## RSN1 Uncharacterized protein RSN1 in Saccharomyces cerevisiae

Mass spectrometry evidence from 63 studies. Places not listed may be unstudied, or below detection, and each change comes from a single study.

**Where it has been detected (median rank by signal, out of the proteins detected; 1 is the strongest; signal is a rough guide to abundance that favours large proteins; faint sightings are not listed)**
cultured cells [no. 1400 of 3500 (50 studies, middle half 960 to 1800)]

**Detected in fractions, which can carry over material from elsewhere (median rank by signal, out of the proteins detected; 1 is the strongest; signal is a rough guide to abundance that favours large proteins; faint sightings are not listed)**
cultured cells, carbonate-washed membranes [no. 180 of 2900 (1 study)]
cultured cells, ER membranes, Elo3 immunoisolation [no. 170 of 2100 (1 study)]
cultured cells, vacuolar membrane [no. 200 of 2600 (1 study)]
cultured cells, ER membranes, Rtn1 immunoisolation [no. 310 of 1600 (1 study)]
cultured cells, nucleus [no. 480 of 3400 (1 study)]
cultured cells, vacuoles [no. 400 of 2100 (1 study)]
cultured cells, crude membranes [no. 540 of 3500 (1 study)]
cultured cells, insoluble fraction [no. 540 of 3000 (2 studies, 380 to 700)]
cultured cells, mitochondria [no. 590 of 3500 (2 studies, 380 to 800)]
cultured cells, chromatin [no. 760 of 4300 (2 studies, 670 to 860)]
cultured cells, 6,000 g pellet [no. 830 of 4000 (1 study)]
cultured cells, 1,000 g pellet [no. 820 of 3900 (1 study)]
cultured cells, 12,000 g pellet [no. 810 of 3600 (1 study)]
cultured cells, 3,000 g pellet [no. 860 of 3900 (1 study)]

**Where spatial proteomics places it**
plasma membrane [yeast cells]

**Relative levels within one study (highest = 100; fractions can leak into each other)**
fractions of cultured cells: ER membranes, Rtn1 immunoisolation 100, carbonate-washed membranes 80, crude membranes 36, whole 16
fractions of cultured cells: 1,000 g pellet 100, 3,000 g pellet 96, 6,000 g pellet 93, 12,000 g pellet 76, down to 78,000 g pellet 1

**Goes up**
Saccharomyces cerevisiae cells; 30 min recovery vs YPE growth, wild type: 1.7x (n=3)
Saccharomyces cerevisiae cells; 2 h recovery vs YPE growth, wild type: 2.6x (n=3)

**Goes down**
chromatin fraction of alpha-factor G1-arrested Saccharomyces cerevisiae cells; Zeocin vs untreated, in wild-type cells: 1.4x (n=3)
Saccharomyces cerevisiae cells; 42 °C for 60 min vs 25 °C, wild type: 1.8x (n=3)
Saccharomyces cerevisiae cells; 37 °C for 60 min vs 25 °C, Hsf1-depleted Msn2/4-deleted cells: 1.6x (n=3)
Saccharomyces cerevisiae anchor-away strain cells; Hsf1 depletion with Msn2/Msn4 deletion vs control strain, at 37 °C for 30 min: 1.6x (n=3)
diploid SK1 budding yeast cells; 10 h vs 0 h in sporulation medium: 1.8x (n=3)
clarified lysate of Saccharomyces cerevisiae BY4742 cells from log-phase culture; desiccated and rehydrated soluble fraction vs total lysate: 3x (n=3)
Saccharomyces cerevisiae cells; ethanol vs glucose as carbon source, wild type: 3x (n=4)
mitochondria isolated from Saccharomyces cerevisiae YPH499 cells; 37 °C vs 23 °C in wild type: 2.6x (n=4)

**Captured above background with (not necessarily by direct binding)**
anti-GFP pull-downs from rapamycin-treated Saccharomyces cerevisiae cells; eGFP-Atg8 pull-down (wild-type Ede1) vs untagged control: 7x (n=4)
cobalt-affinity pull-downs from UV-irradiated Saccharomyces cerevisiae W303 cells; His-Hsc82 pull-down vs untagged strain pull-down: quantified only in His-Hsc82 WT (n=3)
cobalt-affinity pull-downs from UV-irradiated Saccharomyces cerevisiae W303 cells; His-Hsp90-Bpa pull-down vs untagged strain pull-down: quantified only in Hsp90-Bpa (n=3)

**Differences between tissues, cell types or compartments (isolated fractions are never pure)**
high-speed sedimentation fractions of cross-linked lysate of Saccharomyces cerevisiae cells expressing Myc-tagged Tpk3; pellet vs supernatant fraction, unstressed: 3.6x higher (n=3)
Saccharomyces cerevisiae cells expressing Elo3 bait grown in SCD complete medium; Elo3-isolated ER membranes vs whole cell lysate: 12x higher (n=3)
Saccharomyces cerevisiae cells expressing Rtn1 bait grown in SCD complete medium; Rtn1-isolated ER membranes vs whole cell lysate: 12x higher (n=3)

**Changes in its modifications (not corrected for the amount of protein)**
S185 phosphorylation (Q03516): Saccharomyces cerevisiae wild-type cells grown in synthetic dextrose complete medium; nitrogen starvation vs exponential growth, wild type: 1.7x lower (n=6)
S933 phosphorylation (Q03516): Saccharomyces cerevisiae BY4741 cells; starvation vs exponential growth: 3x lower (n=2)